# Hormad1 – HORMA domain-containing protein 1 in Mus musculus

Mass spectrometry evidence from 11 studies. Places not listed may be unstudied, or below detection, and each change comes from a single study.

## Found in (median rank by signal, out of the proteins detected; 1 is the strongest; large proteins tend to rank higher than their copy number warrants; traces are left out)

spermatocytes	rank 1400 of 7000 (1 study)
testis	rank 2600 of 7200 (5 studies, 2000 to 3100)
round spermatids	rank 2700 of 6100 (2 studies, 1900 to 3500)
embryonic stem cells	rank 4200 of 7200 (1 study)

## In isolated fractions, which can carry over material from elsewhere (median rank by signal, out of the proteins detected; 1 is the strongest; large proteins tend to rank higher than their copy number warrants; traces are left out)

leptotene/zygotene spermatocytes, chromatin	rank 290 of 1700 (1 study)
pachytene/diplotene/diakinesis spermatocytes, chromatin	rank 530 of 2000 (1 study)

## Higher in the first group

Lsd1 knockout vs wild type — mouse CCE embryonic stem cells — 1.8x (n=4)
zygotene vs leptotene spermatocytes — sorted male germ cells from mouse testis — 3.4x (n=3)

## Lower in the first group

early diplotene vs late pachytene spermatocytes — sorted male germ cells from mouse testis — 1.7x (n=3)

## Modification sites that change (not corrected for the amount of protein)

S307 phosphorylation (Q9D5T7): 72 h of epiblast-like cell induction vs untreated — mouse embryonic stem cells (E14TG2a) differentiated towards epiblast-like cells — 6.7x lower (n=4)